Title: At4g22235 (Defensin-like protein 95) in Arabidopsis thaliana

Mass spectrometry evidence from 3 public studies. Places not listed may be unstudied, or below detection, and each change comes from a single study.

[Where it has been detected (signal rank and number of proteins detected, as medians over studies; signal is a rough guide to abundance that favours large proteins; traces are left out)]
  seed  no. 2100 of 7800 (1 study)

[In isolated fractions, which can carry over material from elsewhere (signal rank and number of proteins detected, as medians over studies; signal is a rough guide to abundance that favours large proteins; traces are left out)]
  hypocotyl, cytosol  no. 420 of 1700 (1 study)

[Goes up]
  lon1-1 mutant vs wild type Col-0, in 8-day-old dark-grown seedlings of Arabidopsis thaliana: 1.5× (n=3)